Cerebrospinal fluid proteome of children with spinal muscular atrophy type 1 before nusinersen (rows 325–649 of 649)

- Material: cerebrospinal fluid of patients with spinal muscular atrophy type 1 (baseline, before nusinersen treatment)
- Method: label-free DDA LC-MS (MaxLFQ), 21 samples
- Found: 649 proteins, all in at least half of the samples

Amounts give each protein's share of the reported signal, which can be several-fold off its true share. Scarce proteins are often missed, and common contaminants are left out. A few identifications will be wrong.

symbol	protein	amount (ppm)	seen in
ITIH3	Inter-alpha-trypsin inhibitor heavy chain H3	140	21/21
ICOSLG	ICOS ligand	140	19/21
CTSL	Procathepsin L	140	21/21
BPNT2	Golgi-resident adenosine 3',5'-bisphosphate 3'-phosphatase	140	21/21
TPP1	Tripeptidyl-peptidase 1	140	21/21
TXN	Thioredoxin	140	19/21
TNXB	Tenascin-X	140	21/21
BASP1	Brain acid soluble protein 1	140	17/21
CANT1	Soluble calcium-activated nucleotidase 1	130	20/21
CPVL	Probable serine carboxypeptidase CPVL	130	21/21
FGFR2	Fibroblast growth factor receptor 2	130	21/21
L1CAM	Neural cell adhesion molecule L1	130	20/21
ANG	Angiogenin	130	17/21
ENDOD1	Endonuclease domain-containing 1 protein	130	21/21
CPQ	Carboxypeptidase Q	130	21/21
PTPRD	Receptor-type tyrosine-protein phosphatase delta	130	21/21
LYVE1	Lymphatic vessel endothelial hyaluronic acid receptor 1	130	18/21
ATP6AP1	V-type proton ATPase subunit S1	130	20/21
IGHV2-70D	Immunoglobulin heavy variable 2-70D	120	15/21
SHISA6	Protein shisa-6	120	17/21
PODXL2	Podocalyxin-like protein 2	120	18/21
C1RL	Complement C1r subcomponent-like protein	120	20/21
FGFR1	Fibroblast growth factor receptor 1	120	18/21
VCAM1	Vascular cell adhesion protein 1	120	20/21
SST	Somatostatin	120	18/21
FETUB	Fetuin-B	120	18/21
PSAP	Prosaposin	120	21/21
NFASC	Neurofascin	120	21/21
PGK1	Phosphoglycerate kinase 1	120	21/21
HSPA5	Endoplasmic reticulum chaperone BiP	120	21/21
VSIG4	V-set and immunoglobulin domain-containing protein 4	120	20/21
SIAE	Sialate O-acetylesterase	120	21/21
PTPRN	Receptor-type tyrosine-protein phosphatase-like N	120	20/21
SLITRK1	SLIT and NTRK-like protein 1	120	19/21
NPPC	C-type natriuretic peptide	120	15/21
COLEC12	Collectin-12	110	16/21
GDA	Guanine deaminase	110	21/21
CTSH	Pro-cathepsin H	110	20/21
NPTX2	Neuronal pentraxin-2	110	20/21
GAP43	Neuromodulin	110	18/21
SUSD5	Sushi domain-containing protein 5	110	19/21
EFNB2	Ephrin-B2	110	20/21
MEGF8	Multiple epidermal growth factor-like domains protein 8	110	20/21
IGFALS	Insulin-like growth factor-binding protein complex acid labile subunit	110	21/21
IGHV1-3	Immunoglobulin heavy variable 1-3	110	15/21
COCH	Cochlin	110	16/21
FBLN2	Fibulin-2	110	21/21
OLFML3	Olfactomedin-like protein 3	110	21/21
IGKV1-12/IGKV1D-12	Immunoglobulin kappa variable 1-12	110	19/21
GALNT2	Polypeptide N-acetylgalactosaminyltransferase 2	110	20/21
CNTFR	Ciliary neurotrophic factor receptor subunit alpha	110	20/21
TNFRSF21	Tumor necrosis factor receptor superfamily member 21	100	18/21
AXL	Tyrosine-protein kinase receptor UFO	100	20/21
APOL1	Apolipoprotein L1	100	21/21
POMGNT1	Protein O-linked-mannose beta-1,2-N-acetylglucosaminyltransferase 1	100	21/21
OLFM1	Noelin	100	18/21
PARK7	Parkinson disease protein 7	99	17/21
IGHV3-15	Immunoglobulin heavy variable 3-15	99	18/21
CHAD	Chondroadherin	98	15/21
CBLN1	Cerebellin-1	97	21/21
ECM2	Extracellular matrix protein 2	96	21/21
IGHV2-26	Immunoglobulin heavy variable 2-26	95	11/21
MMRN2	Multimerin-2	95	20/21
CLN5	Bis(monoacylglycero)phosphate synthase CLN5	94	19/21
GAPDH	Glyceraldehyde-3-phosphate dehydrogenase	93	21/21
NECTIN1	Nectin-1	92	20/21
HEXA	Beta-hexosaminidase subunit alpha	92	19/21
GNPTG	N-acetylglucosamine-1-phosphotransferase subunit gamma	92	20/21
PLXNB2	Plexin-B2	91	20/21
C4BPA	C4b-binding protein alpha chain	90	20/21
LDHA	L-lactate dehydrogenase A chain	90	21/21
CYCS	Cytochrome c	90	16/21
DBI	Acyl-CoA-binding protein	88	17/21
FAT2	Protocadherin Fat 2	88	20/21
A0A0G2JRQ6	Ig-like domain-containing protein	88	13/21
GOLIM4	Golgi integral membrane protein 4	87	21/21
CDH8	Cadherin-8	87	20/21
EFEMP2	EGF-containing fibulin-like extracellular matrix protein 2	87	17/21
RNASE6	Ribonuclease K6	86	14/21
SHBG	Sex hormone-binding globulin	85	16/21
PFN1	Profilin-1	84	19/21
SCG5	Neuroendocrine protein 7B2	84	17/21
TGFBR3	Transforming growth factor beta receptor type 3	84	18/21
SDF4	45 kDa calcium-binding protein	83	21/21
CBLN3	Cerebellin-3	83	17/21
IGLV2-18	Immunoglobulin lambda variable 2-18	83	17/21
CDH6	Cadherin-6	82	17/21
SOD2	Superoxide dismutase [Mn], mitochondrial	82	20/21
CALB1	Calbindin	81	20/21
ENO1	Alpha-enolase	80	20/21
BLVRB	Flavin reductase (NADPH)	80	11/21
HABP2	Factor VII-activating protease	80	16/21
ROBO1	Roundabout homolog 1	78	20/21
PRELP	Prolargin	78	21/21
MGP	Matrix Gla protein	78	13/21
SPOCK1	Testican-1	78	19/21
CTSB	Cathepsin B	77	20/21
PCMT1	Protein-L-isoaspartate(D-aspartate) O-methyltransferase	77	19/21
F10	Coagulation factor X	75	20/21
B3GNT2	N-acetyllactosaminide beta-1,3-N-acetylglucosaminyltransferase 2	74	20/21
CDH4	Cadherin-4	73	18/21
APOC3	Apolipoprotein C-III	73	20/21
ADAMTS1	A disintegrin and metalloproteinase with thrombospondin motifs 1	73	15/21
FUCA1	Tissue alpha-L-fucosidase	73	19/21
SELL	L-selectin	73	20/21
CNTNAP2	Contactin-associated protein-like 2	72	20/21
PTPRN2	Receptor-type tyrosine-protein phosphatase N2	72	12/21
PRAP1	Proline-rich acidic protein 1	70	19/21
OAF	Out at first protein homolog	70	19/21
SLITRK5	SLIT and NTRK-like protein 5	69	14/21
LAMB1	Laminin subunit beta-1	69	21/21
IGHV1-18	Immunoglobulin heavy variable 1-18	69	16/21
SLC39A10	Zinc transporter ZIP10	68	16/21
SH3BGRL3	SH3 domain-binding glutamic acid-rich-like protein 3	68	15/21
CADM2	Cell adhesion molecule 2	67	13/21
SPON1	Spondin-1	67	20/21
MANBA	Beta-mannosidase	65	20/21
HEXB	Beta-hexosaminidase subunit beta	64	21/21
GASK1B	Golgi-associated kinase 1B	64	20/21
ENO2	Gamma-enolase	63	17/21
GNS	N-acetylglucosamine-6-sulfatase	63	17/21
DPP7	Dipeptidyl peptidase 2	63	18/21
PVR	Poliovirus receptor	62	18/21
PROC	Vitamin K-dependent protein C	62	19/21
PTPRR	Receptor-type tyrosine-protein phosphatase R	62	14/21
PGAM1	Phosphoglycerate mutase 1	61	19/21
PCSK1	Neuroendocrine convertase 1	61	14/21
KIT	Mast/stem cell growth factor receptor Kit	61	12/21
CFL1	Cofilin-1	60	19/21
NRP1	Neuropilin-1	60	20/21
RTN4R	Reticulon-4 receptor	59	15/21
GAS6	Growth arrest-specific protein 6	59	21/21
LBP	Lipopolysaccharide-binding protein	59	18/21
SEMA6D	Semaphorin-6D	58	21/21
LAMC1	Laminin subunit gamma-1	58	21/21
JCHAIN	Immunoglobulin J chain	57	16/21
SEMA4B	Semaphorin-4B	57	18/21
DSC2	Desmocollin-2	57	17/21
IDS	Iduronate 2-sulfatase	57	15/21
GALNT7	N-acetylgalactosaminyltransferase 7	56	19/21
MAN2A2	Alpha-mannosidase 2x	56	19/21
IGKV1-8/IGKV1-9	Immunoglobulin kappa variable 1-8	56	16/21
TREM2	Triggering receptor expressed on myeloid cells 2	56	16/21
CHRDL1	Chordin-like protein 1	55	15/21
RGMA	Repulsive guidance molecule A	55	15/21
CNTNAP4	Contactin-associated protein-like 4	55	19/21
ART3	Ecto-ADP-ribosyltransferase 3	55	15/21
HYOU1	Hypoxia up-regulated protein 1	54	17/21
LAMA2	Laminin subunit alpha-2	54	21/21
PLD3	5'-3' exonuclease PLD3	54	17/21
SORCS3	VPS10 domain-containing receptor SorCS3	54	17/21
PVALB	Parvalbumin alpha	54	16/21
HS6ST3	Heparan-sulfate 6-O-sulfotransferase 3	54	19/21
GDI1	Rab GDP dissociation inhibitor alpha	53	18/21
GSTP1	Glutathione S-transferase P	53	20/21
APOB	Apolipoprotein B-100	53	19/21
IGHV1-8	Immunoglobulin heavy variable 1-8	52	12/21
SCN3B	Sodium channel regulatory subunit beta-3	52	14/21
PCDH1	Protocadherin-1	51	18/21
CCN3	CCN family member 3	51	12/21
COL4A2	Collagen alpha-2(IV) chain	51	12/21
FBN1	Fibrillin-1	51	19/21
CLEC11A	C-type lectin domain family 11 member A	51	15/21
NLGN4X	Neuroligin-4, X-linked	51	18/21
MFGE8	Lactadherin	50	20/21
IGFBP3	Insulin-like growth factor-binding protein 3	50	16/21
CBLN4	Cerebellin-4	50	12/21
THBS4	Thrombospondin-4	49	17/21
APOM	Apolipoprotein M	49	13/21
CD9	CD9 antigen	49	12/21
C1QTNF4	Complement C1q tumor necrosis factor-related protein 4	48	16/21
MARCKS	Myristoylated alanine-rich C-kinase substrate	48	12/21
IGFBP5	Insulin-like growth factor-binding protein 5	48	16/21
CPN2	Carboxypeptidase N subunit 2	48	15/21
NAXE	NAD(P)H-hydrate epimerase	48	18/21
TYRO3	Tyrosine-protein kinase receptor TYRO3	47	16/21
SLC5A5	Sodium/iodide cotransporter	47	19/21
MAN2A1	Alpha-mannosidase 2	47	20/21
CDH5	Cadherin-5	46	18/21
IGKV2-30/IGKV2D-30	Immunoglobulin kappa variable 2-30	46	15/21
CPN1	Carboxypeptidase N catalytic chain	46	18/21
NECTIN3	Nectin-3	46	11/21
THBS2	Thrombospondin-2	46	20/21
LRP1	Prolow-density lipoprotein receptor-related protein 1	46	21/21
LRP8	Low-density lipoprotein receptor-related protein 8	45	13/21
LINGO1	Leucine-rich repeat and immunoglobulin-like domain-containing nogo receptor-interacting protein 1	44	20/21
YWHAZ	14-3-3 protein zeta/delta	44	20/21
CLSTN2	Calsyntenin-2	44	19/21
ARMH4	Armadillo-like helical domain-containing protein 4	44	12/21
CTSC	Dipeptidyl peptidase 1	43	14/21
HSP90B1	Endoplasmin	43	20/21
ADGRL1	Adhesion G protein-coupled receptor L1	43	17/21
SORCS1	VPS10 domain-containing receptor SorCS1	43	20/21
AP2B1	AP-2 complex subunit beta	42	18/21
MINPP1	Multiple inositol polyphosphate phosphatase 1	42	18/21
PPIC	Peptidyl-prolyl cis-trans isomerase C	41	13/21
SGCE	Epsilon-sarcoglycan	41	14/21
C1QTNF5	Complement C1q tumor necrosis factor-related protein 5	41	13/21
B3GALNT1	UDP-GalNAc:beta-1,3-N-acetylgalactosaminyltransferase 1	41	15/21
SMOC1	SPARC-related modular calcium-binding protein 1	40	15/21
CDH15	Cadherin-15	40	17/21
LAMB2	Laminin subunit beta-2	40	11/21
PRRT3	Proline-rich transmembrane protein 3	39	13/21
NDRG2	Protein NDRG2	39	14/21
XXYLT1	Xyloside xylosyltransferase 1	38	18/21
FSTL4	Follistatin-related protein 4	38	19/21
F9	Coagulation factor IX	37	15/21
PCDHAC2	Protocadherin alpha-C2	37	18/21
GPR158	Metabotropic glycine receptor	36	14/21
IGLON5	IgLON family member 5	36	18/21
IGHV1-24	Immunoglobulin heavy variable 1-24	36	13/21
SDCBP	Syntenin-1	35	15/21
DDX24	ATP-dependent RNA helicase DDX24	35	13/21
NLGN1	Neuroligin-1	35	18/21
THBS1	Thrombospondin-1	35	16/21
ST6GAL2	Beta-galactoside alpha-2,6-sialyltransferase 2	34	12/21
IGLV4-60	Immunoglobulin lambda variable 4-60	34	11/21
CNTN6	Contactin-6	34	13/21
ASAH1	Acid ceramidase	33	16/21
NTNG1	Netrin-G1	33	18/21
FSCN1	Fascin	33	20/21
SLC3A2	Amino acid transporter heavy chain SLC3A2	33	16/21
PCDH7	Protocadherin-7	33	15/21
ADGRB2	Adhesion G protein-coupled receptor B2	32	11/21
ADAM11	Disintegrin and metalloproteinase domain-containing protein 11	32	15/21
LTBP4	Latent-transforming growth factor beta-binding protein 4	32	15/21
GPC1	Glypican-1	32	14/21
DCC	Netrin receptor DCC	31	17/21
ATP6AP2	Renin receptor	31	18/21
HEG1	Protein HEG homolog 1	31	12/21
FSTL5	Follistatin-related protein 5	31	16/21
ABI3BP	Target of Nesh-SH3	30	16/21
FRZB	Secreted frizzled-related protein 3	30	11/21
ICAM2	Intercellular adhesion molecule 2	30	15/21
SPOCK3	Testican-3	30	12/21
BCHE	Cholinesterase	30	16/21
MASP1	Mannan-binding lectin serine protease 1	29	14/21
RTN4RL2	Reticulon-4 receptor-like 2	29	14/21
GGCT	Gamma-glutamylcyclotransferase	29	17/21
TFRC	Transferrin receptor protein 1	29	16/21
COTL1	Coactosin-like protein	28	13/21
FCN3	Ficolin-3	28	15/21
COL14A1	Collagen alpha-1(XIV) chain	28	20/21
PLXDC1	Plexin domain-containing protein 1	28	13/21
PCDHGC3	Protocadherin gamma-C3	28	14/21
PDGFB	Platelet-derived growth factor subunit B	28	13/21
GANAB	Neutral alpha-glucosidase AB	27	16/21
GLDN	Gliomedin	27	14/21
CA11	Carbonic anhydrase-related protein 11	27	11/21
MST1/MST1L	Hepatocyte growth factor-like protein	27	13/21
HGFAC	Hepatocyte growth factor activator serine protease	26	13/21
CNTN3	Contactin-3	26	17/21
YWHAG	14-3-3 protein gamma	26	14/21
CD248	Endosialin	26	12/21
PCDHGC5	Protocadherin gamma-C5	26	17/21
GALNT10	Polypeptide N-acetylgalactosaminyltransferase 10	26	13/21
CDH11	Cadherin-11	25	16/21
CNTN4	Contactin-4	25	13/21
HSPA13	Heat shock 70 kDa protein 13	25	17/21
IGKV6D-21	Immunoglobulin kappa variable 6D-21	24	14/21
PDIA3	Protein disulfide-isomerase A3	24	15/21
COL5A1	Collagen alpha-1(V) chain	24	13/21
KLK11	Kallikrein-11	24	11/21
MRC1	Macrophage mannose receptor 1	23	16/21
TUBA1B/TUBA1C/TUBA1A/…	Tubulin alpha-1B chain	23	15/21
GRB2	Growth factor receptor-bound protein 2	23	17/21
TNR	Tenascin-R	23	17/21
F13B	Coagulation factor XIII B chain	22	14/21
GDI2	Rab GDP dissociation inhibitor beta	22	17/21
PCDH9	Protocadherin-9	22	13/21
COL15A1	Collagen alpha-1(XV) chain	22	18/21
ANGPTL2	Angiopoietin-related protein 2	22	16/21
CHST10	Carbohydrate sulfotransferase 10	22	15/21
BLMH	Bleomycin hydrolase	21	12/21
COL11A1	Collagen alpha-1(XI) chain	21	11/21
NAGLU	Alpha-N-acetylglucosaminidase	21	14/21
PCSK2	Neuroendocrine convertase 2	21	14/21
DDAH1	N(G),N(G)-dimethylarginine dimethylaminohydrolase 1	20	16/21
PSAT1	Phosphoserine aminotransferase	19	17/21
CHRD	Chordin	19	13/21
EPHA7	Ephrin type-A receptor 7	19	14/21
EFNB1	Ephrin-B1	19	14/21
ICAM5	Intercellular adhesion molecule 5	19	12/21
MANEAL	Glycoprotein endo-alpha-1,2-mannosidase-like protein	19	11/21
PLOD3	Multifunctional procollagen lysine hydroxylase and glycosyltransferase LH3	19	16/21
OLFML2A	Olfactomedin-like protein 2A	19	11/21
PAPLN	Papilin	19	12/21
SORL1	Sortilin-related receptor	19	16/21
P4HB	Protein disulfide-isomerase	18	16/21
TMEM132D	Transmembrane protein 132D	18	12/21
MLEC	Malectin	18	12/21
LGMN	Legumain	18	11/21
SIGLEC14/SIGLEC5	Sialic acid-binding Ig-like lectin 14	18	13/21
GOT2	Aspartate aminotransferase, mitochondrial	18	16/21
GLG1	Golgi apparatus protein 1	17	17/21
SMPDL3B	Acid sphingomyelinase-like phosphodiesterase 3b	17	12/21
SEMA3G	Semaphorin-3G	17	12/21
CFHR3	Complement factor H-related protein 3	17	12/21
SELENBP1	Methanethiol oxidase	17	17/21
VIM	Vimentin	16	12/21
MGAT1	Alpha-1,3-mannosyl-glycoprotein 2-beta-N-acetylglucosaminyltransferase	16	11/21
MSN	Moesin	16	17/21
HTRA1	Serine protease HTRA1	16	15/21
PRDX1	Peroxiredoxin-1	16	15/21
RCN1	Reticulocalbin-1	16	13/21
APCS	Serum amyloid P-component	15	11/21
DPP6	A-type potassium channel modulatory protein DPP6	14	12/21
GPLD1	Phosphatidylinositol-glycan-specific phospholipase D	14	15/21
NRP2	Neuropilin-2	14	14/21
CEMIP	Cell migration-inducing and hyaluronan-binding protein	14	14/21
TALDO1	Transaldolase	14	14/21
NPEPPS	Puromycin-sensitive aminopeptidase	13	15/21
HYAL1	Hyaluronidase-1	13	11/21
LCP1	Plastin-2	13	17/21
CACHD1	VWFA and cache domain-containing protein 1	13	13/21
CD109	CD109 antigen	12	15/21
SIL1	Nucleotide exchange factor SIL1	11	12/21
HSPA8	Heat shock cognate 71 kDa protein	10	17/21
SMPDL3A	Cyclic GMP-AMP phosphodiesterase SMPDL3A	9.3	11/21
OLFML2B	Olfactomedin-like protein 2B	9.3	12/21
EFNB3	Ephrin-B3	8.8	12/21
PRDX6	Peroxiredoxin-6	7.9	12/21
ANPEP	Aminopeptidase N	7.5	11/21
PCDH10	Protocadherin-10	6.2	11/21
HSPA1A/HSPA1B	Heat shock 70 kDa protein 1A	3.6	12/21